Title: peptidylprolyl isomerase (FKBP1A) in Macaca mulatta

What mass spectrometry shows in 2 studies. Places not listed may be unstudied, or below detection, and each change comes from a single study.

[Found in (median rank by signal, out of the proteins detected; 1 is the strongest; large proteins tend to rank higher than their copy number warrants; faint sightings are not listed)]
entorhinal cortex | #96 of 1300 (1 study)
dorsolateral prefrontal cortex | #100 of 1100 (1 study)
hippocampus | #320 of 5800 (1 study)
superior temporal gyrus | #420 of 6000 (1 study)
supramarginal gyrus | #490 of 6200 (1 study)
frontal pole | #560 of 6000 (1 study)
hypothalamus | #620 of 6100 (1 study)
lung | #680 of 6200 (1 study)
carotid artery | #600 of 4500 (1 study)
skin of back | #680 of 5300 (1 study)
uterus | #740 of 4800 (1 study)
primary visual cortex | #370 of 1200 (1 study)
aortic arch | #810 of 4800 (1 study)
femoral artery | #720 of 3500 (1 study)
facial skin | #730 of 3400 (1 study)
adrenal gland | #1100 of 7100 (1 study)
cecum | #1100 of 6500 (1 study)
duodenum | #1000 of 5900 (1 study)
femoral vein | #820 of 3300 (1 study)
thymus | #1200 of 6800 (1 study)
spleen | #1200 of 6400 (1 study)
stomach | #1200 of 6600 (1 study)
ovary | #1100 of 4400 (1 study)
thyroid gland | #1200 of 5000 (1 study)
ileocecum | #1200 of 5300 (1 study)
heart | #990 of 3300 (1 study)
skeletal muscle | #930 of 2000 (1 study)
pancreas | #1500 of 5300 (1 study)
liver | #1500 of 4900 (1 study)
pituitary gland | #2300 of 7200 (1 study)
kidney | #2100 of 5900 (1 study)
fallopian tube | #3800 of 6400 (1 study)